## Danio rerio cdc37 – Hsp90 co-chaperone Cdc37 [Q7ZV56]

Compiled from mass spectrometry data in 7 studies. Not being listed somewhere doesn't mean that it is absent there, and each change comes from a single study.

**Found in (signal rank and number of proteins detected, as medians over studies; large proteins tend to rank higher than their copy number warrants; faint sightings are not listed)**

atrium [rank 1200 of 5300 (1 study)]
ventricle [rank 1300 of 5000 (1 study)]
sperm [rank 1500 of 4700 (1 study)]
PAC2 cells [rank 1800 of 6400 (1 study)]
embryo [rank 940 of 1500 (1 study)]
liver [rank 1900 of 5200 (1 study)]
larva [rank 2500 of 6000 (1 study)]
larval trunk [rank 3200 of 6800 (1 study)]

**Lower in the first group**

zebrafish PAC2 embryonic cell line cultured cells; day 28 (late stationary phase) vs day 4 (early exponential phase): 1.6x (n=3)
zebrafish PAC2 embryonic cell line cultured cells; day 18 (early stationary phase) vs day 7 (mid-exponential phase): 1.5x (n=3)